C1QTNF4 (Complement C1q tumor necrosis factor-related protein 4) in Homo sapiens

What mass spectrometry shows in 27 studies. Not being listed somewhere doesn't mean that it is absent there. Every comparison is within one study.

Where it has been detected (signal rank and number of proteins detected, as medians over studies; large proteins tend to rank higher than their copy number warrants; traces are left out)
cerebrospinal fluid — no. 660 of 1100 (8 studies, middle half 550 to 740)
occipital artery — no. 1500 of 4200 (1 study)
midbrain organoids — no. 2000 of 6300 (1 study)
iPSC-derived dopaminergic neurons — no. 2700 of 8800 (1 study)
iPSC-derived podocytes — no. 1700 of 3400 (1 study)
cortical organoids — no. 2300 of 6100 (1 study)
substantia nigra — no. 2300 of 5000 (2 studies, 2300 to 2400)
temporal artery — no. 2200 of 4200 (1 study)
iPSC-derived midbrain dopaminergic neurons — no. 3400 of 6800 (2 studies, 3200 to 3500)
medulloblastoma — no. 4300 of 8200 (1 study)
medulloblastoma tumor — no. 4400 of 8300 (1 study)
prefrontal cortex — no. 4500 of 8500 (1 study)
cerebral organoids — no. 4300 of 7800 (1 study)

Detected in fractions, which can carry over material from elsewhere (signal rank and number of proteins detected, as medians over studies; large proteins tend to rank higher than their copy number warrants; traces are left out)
cerebrospinal fluid, bead-enriched fraction — no. 290 of 1300 (1 study)
kidney organoids, extracellular matrix — no. 740 of 3500 (1 study)

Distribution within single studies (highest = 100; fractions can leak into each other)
COG-LL-394h cells 100, COG-LL-355h cells 81, SUP-B15 cells 47, MHH-CALL-4 cells 45, down to COG-LL-332h cells 15

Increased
cortical organoids (IDMA medium) vs undifferentiated iPSCs, in 10-week cortical organoids differentiated from human induced pluripotent stem cells vs human induced pluripotent stem cells (UCLiOO017-A-1 line): quantified only in IDMA organoid (n=3)
cortical organoids (BrainPhys medium) vs undifferentiated iPSCs, in 10-week cortical organoids differentiated from human induced pluripotent stem cells vs human induced pluripotent stem cells (UCLiOO017-A-1 line): quantified only in BrainPhys organoid (n=3)
Ngn2-induced neurons (18 days) vs hiPSCs, in human hiPSC-derived Ngn2-induced neurons vs human hiPSCs: 11× (n=2)
day 14 of neuronal induction vs undifferentiated iPSCs, in human iPSC-derived cells carrying doxycycline-inducible NGN2, cultured feeder-free: quantified only in Day 14 neurons (n=3)
day 7 of neuronal differentiation vs undifferentiated iPSCs, in human KOLF2.1J iPSCs differentiated into neurons in culture: 66× (n=5)
day 10 of neuronal differentiation vs undifferentiated iPSCs, in human KOLF2.1J iPSCs differentiated into neurons in culture: 140× (n=5)
day 14 of neuronal differentiation vs undifferentiated iPSCs, in human KOLF2.1J iPSCs differentiated into neurons in culture: 390× (n=5)
day 21 of neuronal differentiation vs undifferentiated iPSCs, in human KOLF2.1J iPSCs differentiated into neurons in culture: 770× (n=5)
day 28 of neuronal differentiation vs undifferentiated iPSCs, in human KOLF2.1J iPSCs differentiated into neurons in culture: 1100× (n=5)

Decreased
semantic dementia vs non-demented controls, in laser-microdissected grey matter of temporal cortex from human post-mortem brain: 1.5× (n=22)